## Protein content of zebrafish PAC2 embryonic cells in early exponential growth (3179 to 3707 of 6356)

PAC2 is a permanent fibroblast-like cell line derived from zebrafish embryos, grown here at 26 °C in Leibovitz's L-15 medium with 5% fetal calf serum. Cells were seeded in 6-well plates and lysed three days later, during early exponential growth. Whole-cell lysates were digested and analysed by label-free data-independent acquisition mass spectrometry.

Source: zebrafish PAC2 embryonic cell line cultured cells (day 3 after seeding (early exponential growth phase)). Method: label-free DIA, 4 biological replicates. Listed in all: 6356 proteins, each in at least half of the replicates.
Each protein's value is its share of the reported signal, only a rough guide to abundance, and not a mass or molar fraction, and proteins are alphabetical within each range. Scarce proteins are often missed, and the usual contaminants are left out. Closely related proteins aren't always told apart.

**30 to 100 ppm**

| Gene name | Name |
| --- | --- |
| A0A8M1REI0 |  |
| A0A8M2BL86 |  |
| A0A8M2BLF1 |  |
| A0A8M2BLZ1 |  |
| A0A8M3AWT2 |  |
| A0A8M3AY58 |  |
| A0A8M3B1D1 |  |
| A0A8M3B256 |  |
| A0A8M3B539 |  |
| A0A8M6YTY8 |  |
| A0A8M6Z1V2 |  |
| A0A8M9P989 |  |
| A0A8M9PN24 |  |
| A0A8M9PQB6 |  |
| A0A8M9PTQ6 |  |
| A0A8M9Q1J9 |  |
| A0A8M9QKC3 |  |
| A0A8N7TCS9 |  |
| abhd12 | Lysophosphatidylserine lipase ABHD12 |
| acbd3 | Golgi resident protein GCP60 |
| ada2a | Adenosine deaminase 2-A |
| adarb1b | Double-stranded RNA-specific editase 1 isoform X1 |
| adnpa | Activity-dependent neuroprotective protein a |
| afg2b | ATPase family gene 2 protein homolog B |
| ago4 | Protein argonaute-4 |
| ak4 | Adenylate kinase 4, mitochondrial |
| akt3b | non-specific serine/threonine protein kinase |
| aldh2.1 | aldehyde dehydrogenase (NAD(+)) |
| aldh3a2a | Aldehyde dehydrogenase |
| aldh3a2b | Aldehyde dehydrogenase |
| alg11 | GDP-Man:Man(3)GlcNAc(2)-PP-Dol alpha-1,2-mannosyltransferase |
| alkbh6 | Probable RNA/DNA demethylase ALKBH6 |
| amt | Aminomethyltransferase |
| anln2 | Anillin, actin binding protein 2 isoform X5 |
| arb2a | Cotranscriptional regulator ARB2A homolog |
| arfip2a | Arfaptin-2a isoform X1 |
| arhgef10 | Rho guanine nucleotide exchange factor 10 |
| arhgef28a | Rho guanine nucleotide exchange factor 28 isoform X2 |
| arhgef6 | Rho guanine nucleotide exchange factor 6 isoform X2 |
| arl6ip1 | ADP-ribosylation factor-like 6 interacting protein |
| asap2b | Arf-GAP with SH3 domain, ANK repeat and PH domain-containing protein 2b |
| ash2l | Set1/Ash2 histone methyltransferase complex subunit ASH2 |
| asmtl | Acetylserotonin O-methyltransferase-like |
| atp2b2 | Calcium-transporting ATPase |
| atp5if1a | ATPase inhibitor A, mitochondrial |
| atp6v0a1a | V-type proton ATPase subunit a |
| aurkb | Aurora kinase B |
| avl9 | AVL9 homolog (S. cerevisiase) |
| bms1 | BMS1 ribosome biogenesis factor |
| bnip2 | BCL2/adenovirus E1B 19 kDa protein-interacting protein 2 isoform X3 |
| bud31 | Protein BUD31 homolog |
| capn1b | Calpain-1 catalytic subunit |
| casp3a | Caspase-3 |
| casp8 | Caspase-8 |
| cbx1a | Chromobox homolog 1a (HP1 beta homolog Drosophila) |
| ccdc9 | Coiled-coil domain-containing protein 9 isoform X2 |
| ccn5 | WNT1 inducible signaling pathway protein 2 |
| ccnb1 | G2/mitotic-specific cyclin-B1 |
| ccnk | Cyclin-K |
| cdc42bpb | non-specific serine/threonine protein kinase |
| cdk13 | Cyclin-dependent kinase 13 |
| cdk9 | Cyclin-dependent kinase 9 |
| cds2 | Phosphatidate cytidylyltransferase |
| chmp1a | Charged multivesicular body protein 1a |
| chtf18 | Chromosome transmission fidelity protein 18 homolog |
| ciao2a | Cytosolic iron-sulfur assembly component 2A |
| cip2a | Protein CIP2A isoform X2 |
| col26a1 | Uncharacterized protein col26a1 isoform X1 |
| colgalt1 | Procollagen galactosyltransferase 1 |
| commd7 | COMM domain-containing protein 7 |
| cops5 | COP9 signalosome complex subunit 5 |
| coq3 | Ubiquinone biosynthesis O-methyltransferase, mitochondrial |
| cpsf3l | Integrator complex subunit 11 |
| csnk2a2a | non-specific serine/threonine protein kinase |
| ctdsplb | protein-serine/threonine phosphatase |
| cul1a | Cullin-1 |
| ddx56 | Probable ATP-dependent RNA helicase DDX56 |
| dek | Protein DEK |
| denr | Density-regulated protein |
| diaph2 | Protein diaphanous homolog 2 |
| dip2bb | Disco-interacting protein 2 homolog B-A isoform X5 |
| dnajb1a | DnaJ (Hsp40) homolog, subfamily B, member 1 |
| dnase2 | Deoxyribonuclease-2-alpha |
| dohh | Deoxyhypusine hydroxylase |
| ece1 | Endothelin-converting enzyme 1 |
| echdc3 | Enoyl-CoA hydratase domain-containing protein 3, mitochondrial |
| egfra | Receptor protein-tyrosine kinase |
| ehhadh | Peroxisomal bifunctional enzyme |
| eif3m | Eukaryotic translation initiation factor 3 subunit M |
| eif4g3a | Eukaryotic translation initiation factor 4 gamma, 3a |
| elovl5 | Elongation of very long chain fatty acids protein 5 |
| elovl6 | Very long chain fatty acid elongase 6 |
| elp1 | Elongator complex protein 1 |
| ENSBTAP00000055657 |  |
| epb41l3b | Band 4.1-like protein 3b |
| ero1a | ERO1-like protein alpha |
| ethe1 | Persulfide dioxygenase ETHE1, mitochondrial |
| exoc2 | Exocyst complex component 2 |
| exosc6 | Exosome complex component MTR3 |
| exosc9 | Exosome complex component RRP45 |
| faah2a | Fatty-acid amide hydrolase 2-A |
| fam171a2a | Family with sequence similarity 171 member A2a |
| far1 | Fatty acyl-CoA reductase |
| fech | Ferrochelatase |
| fkbp11 | peptidylprolyl isomerase |
| fkbp8 | peptidylprolyl isomerase |
| foxk1 | Forkhead box K1 |
| foxo1a | Forkhead box protein O1-A |
| foxred1 | FAD-dependent oxidoreductase domain-containing protein 1 |
| frg1 | Protein FRG1 |
| fxr1 | RNA-binding protein FXR1 |
| gabpa | GA-binding protein alpha chain |
| galns | N-acetylgalactosamine-6-sulfatase |
| gapvd1 | GTPase-activating protein and VPS9 domain-containing protein 1 |
| gfm2 | Ribosome-releasing factor 2, mitochondrial |
| gli2a | Zinc finger protein GLI2a |
| gna13b | Guanine nucleotide binding protein (G protein), alpha 13b |
| golgb1 | Golgin subfamily B member 1 isoform X1 |
| gpatch11 | G patch domain-containing protein 11 |
| gsk3ab | [tau protein] kinase |
| gss | Glutathione synthetase |
| gstz1 | Maleylacetoacetate isomerase |
| hbs1l | HBS1-like protein |
| hectd1 | E3 ubiquitin-protein ligase |
| hexim1 | Protein HEXIM1 |
| higd2a | HIG1 domain family member 2A, mitochondrial |
| hs1bp3 | HCLS1-binding protein 3 |
| htatip2 | Protein HTATIP2 |
| im:7148473 | Uncharacterized protein LOC767645 |
| impdh1a | Inosine-5'-monophosphate dehydrogenase |
| ipo11 | Importin-11 |
| irf2bp2b | Interferon regulatory factor 2-binding protein 2-B |
| isg15 | ISG15 ubiquitin-like modifier |
| itchb | E3 ubiquitin-protein ligase |
| itgav | Integrin alpha V |
| itgb5 | Integrin beta |
| itpkb | Kinase |
| jak1 | Tyrosine-protein kinase JAK1 |
| kank4 | KN motif and ankyrin repeat domain-containing protein 4 isoform X1 |
| kif3a | Kinesin-like protein |
| larp4aa | La ribonucleoprotein 4Aa |
| larp7 | La-related protein 7 |
| ldb1a | LIM domain-binding protein 1-A |
| letmd1 | LETM1 domain-containing protein 1 isoform X1 |
| LOC100333521 | Cathepsin Z |
| lpgat1 | Acyl-CoA:lysophosphatidylglycerol acyltransferase 1 |
| mafk | Transcription factor MafK isoform X1 |
| mak16 | Protein MAK16 homolog |
| map1ab | Microtubule-associated protein 1A isoform X1 |
| mapda | N6-Methyl-AMP deaminase |
| mapk14a | Mitogen-activated protein kinase 14A |
| mbnl1 | Muscleblind-like protein 1 isoform A |
| mbnl3 | Muscleblind-like protein 3 isoform X1 |
| meaf6 | Chromatin modification-related protein MEAF6 |
| mettl13 | eEF1A lysine and N-terminal methyltransferase |
| mgat1a | Alpha-1,3-mannosyl-glycoprotein 2-beta-N-acetylglucosaminyltransferase |
| mgst3a | Glutathione S-transferase 3, mitochondrial |
| mob3a | MOB kinase activator 3A |
| mogs | Mannosyl-oligosaccharide glucosidase |
| mpc1 | Mitochondrial pyruvate carrier |
| mpdz | Multiple PDZ domain protein isoform X8 |
| mrpl18 | Large ribosomal subunit protein uL18m |
| mrpl20 | Large ribosomal subunit protein bL20m |
| mrpl22 | Large ribosomal subunit protein uL22m |
| mrpl37 | Large ribosomal subunit protein mL37 |
| mrpl39 | Large ribosomal subunit protein mL39 |
| mrpl9 | Large ribosomal subunit protein bL9m |
| mrps6 | Small ribosomal subunit protein bS6m |
| mt-nd5 | NADH-ubiquinone oxidoreductase chain 5 |
| mtfmt | Methionyl-tRNA formyltransferase, mitochondrial |
| mzt2b | Mitotic spindle organizing protein 2B |
| nars2 | asparagine--tRNA ligase |
| nat8l2 | N-acetyltransferase 8-like 2 |
| ndor1 | NADPH-dependent diflavin oxidoreductase 1 |
| ndrg3a | Protein NDRG2 |
| ndufaf6 | NADH dehydrogenase (ubiquinone) complex I, assembly factor 6 |
| ndufb5 | NADH dehydrogenase [ubiquinone] 1 beta subcomplex subunit 5, mitochondrial |
| ndufb9 | NADH dehydrogenase [ubiquinone] 1 beta subcomplex subunit 9 |
| nexn | Nexilin |
| nhej1 | Non-homologous end-joining factor 1 |
| noc3l | Nucleolar complex protein 3 homolog |
| npl | N-acetylneuraminate lyase |
| nr3c1 | Glucocorticoid receptor |
| nsd2 | Histone-lysine N-methyltransferase NSD2 |
| nt5dc3 | 5'-nucleotidase domain-containing 3 |
| nuak1a | non-specific serine/threonine protein kinase |
| nufip1 | Nuclear fragile X mental retardation-interacting protein 1 |
| nufip2 | FMR1-interacting protein NUFIP2 |
| nup62l | Nuclear pore glycoprotein p62 |
| nutf2l | Nuclear transport factor 2 |
| nvl | Nuclear VCP-like |
| pals1a | Protein PALS1 |
| pals2a | MAGUK p55 subfamily member 6a isoform X2 |
| pard6gb | Par-6 family cell polarity regulator gamma b |
| pbx4 | Pre-B-cell leukemia transcription factor 1 |
| pdf | Peptide deformylase |
| pdxkb | Pyridoxal kinase |
| pea15 | Astrocytic phosphoprotein PEA-15 |
| pfdn1 | Prefoldin subunit 1 |
| phax | Phosphorylated adapter RNA export protein |
| phf6 | PHD finger protein 6 |
| pias2 | E3 SUMO-protein ligase PIAS2 isoform X1 |
| pitpnbl | Phosphatidylinositol transfer protein beta isoform |
| plcd4b | Phosphoinositide phospholipase C |
| poglut3 | Protein O-glucosyltransferase 3 |
| ppp1r21 | Protein phosphatase 1 regulatory subunit 21 |
| ppp4r2a | Serine/threonine-protein phosphatase 4 regulatory subunit 2-A |
| ppp4r3b | Serine/threonine-protein phosphatase 4 regulatory subunit 3 |
| prkab1a | 5'-AMP-activated protein kinase subunit beta-1a |
| prkab1b | 5'-AMP-activated protein kinase subunit beta-1b |
| prkcq | Protein kinase C |
| prmt3 | Protein arginine N-methyltransferase 3 |
| prmt6 | Protein arginine N-methyltransferase 6 |
| prmt7 | Protein arginine N-methyltransferase 7 |
| prpf18 | Pre-mRNA-splicing factor 18 |
| prps1b | Ribose-phosphate pyrophosphokinase 1 |
| prrc2c | Proline-rich coiled-coil 2C |
| psmd4a | 26S proteasome non-ATPase regulatory subunit 4 |
| pspc1 | Paraspeckle component 1 |
| ptges3a | Prostaglandin E synthase 3 |
| ptgr2 | Prostaglandin reductase 2 |
| ptprk | Receptor-type tyrosine-protein phosphatase kappa |
| qtrt2 | Queuine tRNA-ribosyltransferase accessory subunit 2 |
| rab12 | Ras-related protein Rab-12 |
| rab22a | RAB22A, member RAS oncogene family |
| rab28 | Ras-related protein Rab-28 |
| rab35a | Ras-related protein Rab-35 |
| rab42b | RAB42, member RAS oncogene family |
| rab4b | Ras-related protein Rab-4B |
| rab9b | small monomeric GTPase |
| racgap1 | Rac GTPase-activating protein 1 |
| rad23aa | UV excision repair protein RAD23 |
| ralaa | small monomeric GTPase |
| rap1ab | Ras-related protein Rap-1b |
| rbl1 | Retinoblastoma-like protein 1 |
| rbm12 | RNA binding motif protein 12 |
| rbm14a | RNA-binding motif protein 14a |
| rbm17 | Splicing factor 45 |
| rbm28 | RNA-binding protein 28 |
| rbm39b | RNA-binding motif protein 39b |
| rcan2 | Calcipressin-2 |
| reps1 | RalBP1-associated Eps domain-containing protein 1 isoform X1 |
| rhbdd2 | Rhomboid domain-containing 2 |
| rimklb | Beta-citrylglutamate synthase B |
| riok2 | Serine/threonine-protein kinase RIO2 |
| ripk1l | Receptor-interacting protein 1 |
| rnf20 | E3 ubiquitin protein ligase |
| rnls | Renalase isoform X1 |
| rock2a | Rho-associated protein kinase |
| rprd1b | Regulation of nuclear pre-mRNA domain-containing protein 1B isoform X4 |
| rpusd4 | Pseudouridylate synthase RPUSD4, mitochondrial |
| rrp1 | Ribosomal RNA processing protein 1 homolog A |
| rrp12 | RRP12-like protein |
| rrs1 | Ribosome biogenesis regulatory protein |
| samhd1 | Deoxynucleoside triphosphate triphosphohydrolase SAMHD1 |
| sart3 | Spliceosome associated factor 3, U4/U6 recycling protein |
| scaf4b | SR-related CTD-associated factor 4b |
| scamp2 | Secretory carrier-associated membrane protein |
| scfd2 | Sec1 family domain containing 2 |
| sdf2 | Stromal cell-derived factor 2 |
| sdf4 | 45 kDa calcium-binding protein |
| sdhdb | Succinate dehydrogenase [ubiquinone] cytochrome b small subunit B, mitochondrial |
| sdr39u1 | Epimerase family protein SDR39U1 |
| septin9a | MLL septin-like fusion |
| setd7 | Histone-lysine N-methyltransferase SETD7 |
| sgpp1a | Si:ch211-212g7.6 |
| sh3glb2b | Endophilin-B2b isoform X6 |
| shc1 | SHC-transforming protein 1 |
| shroom2a | Protein Shroom2 isoform X5 |
| si:ch211-154o6.3 | Novel protein |
| si:ch211-160o17.2 | Inositol polyphosphate 1-phosphatase |
| si:ch211-213a13.1 | Carcinoembryonic antigen-related cell adhesion molecule 1 |
| si:ch211-225b11.1 | Transporter |
| si:ch211-266i6.3 | Cytoskeleton-associated protein 2 isoform X2 |
| si:dkey-222f8.3 | Uridylate-specific endoribonuclease |
| si:dkey-251i10.3 | Uncharacterized protein isoform X1 |
| si:dkey-29p10.4 | Si:dkey-29p10.4 |
| si:dkey-51e6.1 | 14 kDa phosphohistidine phosphatase |
| si:rp71-36a1.2 | Si:rp71-36a1.2 |
| slc12a9 | Solute carrier family 12 member 9 |
| slc25a17l | Peroxisomal membrane protein PMP34 |
| slc75a1 | Major facilitator superfamily domain-containing protein 10 |
| slc9a6a | Sodium/hydrogen exchanger |
| slit2 | Slit homolog 1 protein |
| sltm | SAFB-like transcription modulator |
| smad2 | Mothers against decapentaplegic homolog 2 |
| smad5 | Mothers against decapentaplegic homolog 5 |
| smpd2b | sphingomyelin phosphodiesterase |
| smurf2 | E3 ubiquitin-protein ligase SMURF2 |
| snrpf | Small nuclear ribonucleoprotein F |
| snx18a | Sorting nexin |
| snx9b | Sorting nexin |
| sorbs3 | Vinexin |
| spats2 | Spermatogenesis-associated serine-rich protein 2 |
| srrm1 | Serine/arginine repetitive matrix protein 1 |
| srsf5b | Serine/arginine-rich splicing factor 5 |
| srsf6b | Serine and arginine rich splicing factor 6b |
| stard13b | StAR-related lipid transfer protein 13 |
| stard4 | StAR-related lipid transfer protein 4 |
| stk24b | Serine/threonine-protein kinase 24 |
| strn | Striatin |
| stx18 | Syntaxin-18 |
| stxbp3 | Syntaxin-binding protein 3 |
| stxbp6 | Syntaxin-binding protein 6 |
| sumf2 | Inactive C-alpha-formylglycine-generating enzyme 2 |
| surf6 | Kynurenine aminotransferase 1 |
| sybl1 | Vesicle-associated membrane protein 7 |
| taok1a | non-specific serine/threonine protein kinase |
| tap2t | Antigen peptide transporter 2 |
| tars2 | threonine--tRNA ligase |
| tbc1d2 | TBC1 domain family member 2A |
| tbc1d23 | TBC1 domain family member 23 |
| tbcd | Tubulin-specific chaperone D |
| tcirg1b | V-type proton ATPase subunit a |
| tfam | Transcription factor A, mitochondrial |
| tgfb3 | Transforming growth factor beta |
| tk1 | Thymidine kinase |
| tm9sf1 | Transmembrane 9 superfamily member |
| tmed1b | Transmembrane emp24 domain-containing protein 1b precursor |
| tmem147 | BOS complex subunit TMEM147 |
| tmem161a | Transmembrane protein 161A |
| tomm40l | Mitochondrial import receptor subunit TOM40B |
| trappc11 | Trafficking protein particle complex subunit 11 |
| trappc5 | Trafficking protein particle complex subunit 5 |
| trappc6bl | Trafficking protein particle complex subunit 6B |
| trim107 | E3 ubiquitin-protein ligase TRIM21 |
| trmt112 | Multifunctional methyltransferase subunit TRM112-like protein |
| tsg101b | Tumor susceptibility 101b |
| tspan7 | Tetraspanin |
| tstd1 | Si:dkey-34l15.1 |
| ttc1 | Tetratricopeptide repeat protein 1 |
| txnipa | Thioredoxin-interacting protein |
| ubl4a | Ubiquitin-like protein 4A |
| ubtf | Nucleolar transcription factor 1 |
| uggt1 | UDP-glucose ceramide glucosyltransferase-like 1 |
| ugt5c2 | UDP glucuronosyltransferase 5 family, polypeptide C2 |
| unc93b1 | Protein unc-93 homolog B1 |
| uqcc2 | Ubiquinol-cytochrome-c reductase complex assembly factor 2 |
| vamp3 | Vesicle-associated membrane protein 3 |
| vcla | Vinculin |
| vma21 | Vacuolar ATPase assembly integral membrane protein vma21 |
| vps41 | Vacuolar protein sorting-associated protein 41 homolog |
| vps53 | Vacuolar protein sorting-associated protein 53 homolog |
| wapla | Wings apart-like protein homolog |
| wasla | Actin nucleation-promoting factor WASL |
| wbp2nl | Postacrosomal sheath WW domain-binding protein |
| wdr82 | WD repeat-containing protein 82 |
| wipi1 | WD repeat domain phosphoinositide-interacting protein 1 isoform X1 |
| wu:fc41f10 | Wu:fc21g02 |
| wu:fi12h07 | Uncharacterized protein LOC550326 precursor |
| yipf4 | Protein YIPF4 |
| ylpm1 | YLP motif-containing protein 1 |
| ythdf1 | YTH domain-containing family protein |
| zcchc17 | Zinc finger CCHC domain-containing protein 17 |
| zgc:109951 | deoxyguanosine kinase |
| zgc:55781 | UPF0415 protein C7orf25 homolog |
| zwilch | Protein zwilch homolog |

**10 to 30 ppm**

| Symbol | Protein name |
| --- | --- |
| A0A8M1P825 |  |
| A0A8M2BJA3 |  |
| A0A8M6YVV2 |  |
| A0A8M6YWE2 |  |
| A0A8M6Z1G5 |  |
| A0A8M6Z2D5 |  |
| A0A8M9PIV6 |  |
| A0A8M9PNG0 |  |
| A0A8M9PNQ1 |  |
| A0A8M9QE90 |  |
| A0A8N7T6Q4 |  |
| A4FVI7 |  |
| abcc1 | Multidrug resistance-associated protein 1 |
| acbd6 | Acyl-CoA-binding domain-containing protein 6 |
| acot8 | Acyl-coenzyme A thioesterase 8 |
| acsl4b | long-chain-fatty-acid--CoA ligase |
| actr2a | Actin-related protein 2-A |
| adamts5 | A disintegrin and metalloproteinase with thrombospondin motifs 5 precursor |
| adnp2b | ADNP homeobox 2b |
| adpgk | ADP-dependent glucokinase |
| adpgk2 | ADP-dependent glucokinase |
| afmid | Kynurenine formamidase |
| anapc1 | Anaphase-promoting complex subunit 1 |
| ankrd40 | Ankyrin repeat domain 40 |
| ano10b | Anoctamin |
| asah1a | Acid ceramidase |
| atm | non-specific serine/threonine protein kinase |
| atp5f1e | ATP synthase F1 subunit epsilon |
| b2m | Beta-2-microglobulin |
| blvra | Biliverdin reductase A |
| btaf1 | TATA-binding protein-associated factor 172 |
| ccdc61 | Centrosomal protein CCDC61 |
| cdkal1 | Threonylcarbamoyladenosine tRNA methylthiotransferase |
| chmp2b | Charged multivesicular body protein 2b |
| cops7a | COP9 constitutive photomorphogenic homolog subunit 7A |
| crabp2a | Cellular retinoic acid binding protein type II |
| cryzl1 | Crystallin, zeta (Quinone reductase)-like 1 |
| cyldl | Ubiquitin carboxyl-terminal hydrolase CYLD |
| czib | CXXC motif containing zinc binding protein |
| dcxr | L-xylulose reductase |
| ddx49 | Probable ATP-dependent RNA helicase DDX49 |
| decr2 | Peroxisomal 2,4-dienoyl-CoA reductase [(3E)-enoyl-CoA-producing] |
| desi1b | palmitoyl-protein hydrolase |
| dnaja3b | DnaJ homolog subfamily A member 3, mitochondrial |
| dpf2 | D4, zinc and double PHD fingers family 2 |
| dph1 | 2-(3-amino-3-carboxypropyl)histidine synthase subunit 1 |
| dscc1 | Sister chromatid cohesion protein DCC1 |
| dtwd1 | tRNA-uridine aminocarboxypropyltransferase 1 |
| ebf3a | EBF transcription factor 3a |
| eif4ea | Eukaryotic translation initiation factor 4E-1A |
| elac1 | ElaC homolog 1 (E. coli) |
| erf | ETS domain-containing transcription factor ERF |
| ewsr1a | EWS RNA-binding protein 1a |
| fahd1 | Oxaloacetate tautomerase FAHD1, mitochondrial |
| fam135a | Protein FAM135A isoform X4 |
| fam49bb | Family with sequence similarity 49 member Bb |
| fuca1.1 | Alpha-L-fucosidase |
| gnb4b | Guanine nucleotide binding protein (G protein), beta polypeptide 4b isoform X1 |
| gphna | Gephyrin |
| gsk3ba | Glycogen synthase kinase-3 beta |
| gstt2 | glutathione transferase |
| gtf2f1 | Transcription initiation factor IIF subunit alpha |
| guk1a | Guanylate kinase |
| herpud1 | Homocysteine-inducible, endoplasmic reticulum stress-inducible, ubiquitin-like domain member 1 |
| hspa12b | HSPA12B |
| jcada | Junctional cadherin 5-associated a |
| jmjd1cb | Probable JmjC domain-containing histone demethylation protein 2C |
| jupa | Junction plakoglobin a |
| kif23 | Kinesin-like protein |
| kif4 | Kinesin family member 4 |
| lgmn | Legumain |
| lipf | Lipase |
| LOC558816 | Ferritin |
| map1lc3b | Map1lc3b protein |
| map4k5 | Mitogen-activated protein kinase kinase kinase kinase |
| map7d3 | MAP7 domain-containing protein 3 |
| mapre1a | Microtubule-associated protein RP/EB family member 1 |
| med12 | Mediator of RNA polymerase II transcription subunit 12 |
| med23 | Mediator of RNA polymerase II transcription subunit 23 |
| meis1b | Homeobox protein Meis1b |
| mindy3 | Ubiquitin carboxyl-terminal hydrolase MINDY-3 |
| mks1 | MKS transition zone complex subunit 1 |
| mrpl15 | Large ribosomal subunit protein uL15m |
| mrps11 | Small ribosomal subunit protein uS11m |
| mrrf | Ribosome-recycling factor, mitochondrial |
| msi2b | RNA-binding protein Musashi homolog 2 |
| msraa | Mitochondrial peptide methionine sulfoxide reductase |
| msrb3 | Peptide-methionine (R)-S-oxide reductase |
| mtx1a | Metaxin |
| myadmb | Myeloid-associated differentiation marker homolog |
| myzap | Myocardial zonula adherens protein isoform X2 |
| nadk2 | NAD kinase 2, mitochondrial |
| napga | Gamma-soluble NSF attachment protein |
| napsa | Napsin-A precursor |
| ncbp3 | Nuclear cap-binding protein subunit 3 |
| ndrg1a | N-myc downstream regulated gene 1 protein, ndrg1 |
| ndrg3b | Protein NDRG2 |
| nelfb | Cobra1 protein |
| nfya | Nuclear transcription factor Y subunit |
| ngdn | Neuroguidin |
| nipsnap3a | Nipsnap homolog 3A (C. elegans) |
| nsun5 | 28S rRNA (Cytosine-C(5))-methyltransferase isoform X2 |
| nubp1 | Cytosolic Fe-S cluster assembly factor nubp1 |
| nubp2 | Cytosolic Fe-S cluster assembly factor nubp2 |
| nudt2 | Bis(5'-nucleosyl)-tetraphosphatase [asymmetrical] |
| nup35 | Nucleoporin NUP35 |
| nup58 | Nucleoporin p58/p45 isoform X2 |
| nup88 | Nucleoporin 88 |
| odr4 | Protein odr-4 homolog |
| p3h1 | procollagen-proline 3-dioxygenase |
| pak1ip1 | p21-activated protein kinase-interacting protein 1-like |
| pdgfra | Platelet-derived growth factor receptor alpha |
| pelp1 | Proline-, glutamic acid- and leucine-rich protein 1 |
| pex5 | Peroxisomal targeting signal 1 receptor |
| pgpep1 | Pyroglutamyl-peptidase I |
| pid1 | PTB-containing, cubilin and LRP1-interacting protein |
| plekha8 | Pleckstrin homology domain-containing family A member 8 |
| plex9.1 | exodeoxyribonuclease III |
| plk1 | Serine/threonine-protein kinase PLK |
| pola1 | DNA polymerase |
| ppip5k1a | Inositol hexakisphosphate and diphosphoinositol-pentakisphosphate kinase |
| ppm1e | Protein phosphatase 1E |
| praf2 | PRA1 family protein |
| prkcab | Protein kinase C |
| prrc2a | Proline-rich coiled-coil 2A |
| ptena | Phosphatidylinositol 3,4,5-trisphosphate 3-phosphatase and dual-specificity protein phosphatase PTEN |
| ptk7a | Inactive tyrosine-protein kinase 7a |
| pxnb | Paxillin |
| qtrt1 | Queuine tRNA-ribosyltransferase catalytic subunit 1 |
| rab27b | small monomeric GTPase |
| rasa2 | Ras GTPase-activating protein 2 isoform X1 |
| rb1 | Retinoblastoma-associated protein |
| rbm15 | RNA-binding protein 15 |
| rcl1 | RNA 3'-terminal phosphate cyclase-like protein |
| rdh14b | Retinol dehydrogenase 14b |
| renbp | N-acylglucosamine 2-epimerase |
| rhoab | Rho-related GTP-binding protein RhoA-B |
| rptor | Regulatory-associated protein of mTOR |
| rsl24d1 | Probable ribosome biogenesis protein RLP24 |
| sf3b6 | Splicing factor 3B subunit 6 |
| si:ch211-105c13.3 | Si:ch211-105c13.3 |
| si:ch211-74m13.1 | Intercellular adhesion molecule 1 isoform X2 |
| si:dkey-122a22.2 | Si:dkey-122a22.2 |
| si:dkey-224e22.2 | Beta-galactosidase |
| si:dkey-33c12.4 | Si:dkey-33c12.4 |
| slc25a26 | Mitochondrial S-adenosylmethionine carrier protein |
| slc33a2 | Major facilitator superfamily domain-containing protein 3 |
| slx9 | Family with sequence similarity 207 member A |
| sms | Spermine synthase |
| sntb1 | Beta-1-syntrophin |
| sntb2 | Beta-2-syntrophin |
| snx24 | Sorting nexin-24 |
| stard13a | StAR-related lipid transfer protein 13 |
| stc2a | Stanniocalcin |
| tbck | TBC domain-containing protein kinase-like protein |
| tbrg4 | FAST kinase domain-containing protein 4 |
| tenm3 | Teneurin-3 |
| thap12a | Prkrir protein |
| tiprl | TIP41-like protein |
| tmcc3 | Transmembrane and coiled-coil domain family 3 |
| tmt1a.1 | Methyltransferase like 7A |
| tnpo2a | Transportin 2 (Importin 3, Karyopherin beta 2b) |
| tnpo3 | Transportin-3 |
| ube2g2 | Ubiquitin-conjugating enzyme E2 G2 |
| ubl7b | Ubiquitin-like protein 7 |
| uckl1b | Uridine-cytidine kinase |
| ugp2a | UTP--glucose-1-phosphate uridylyltransferase |
| vps11 | Vacuolar protein sorting-associated protein 11 homolog |
| vps25 | Vacuolar protein-sorting-associated protein 25 |
| zc3h18 | Zinc finger CCCH domain-containing protein 18 |
| zmp:0000000624 | Protein cholesin isoform X1 |
| zw10 | Centromere/kinetochore protein zw10 homolog |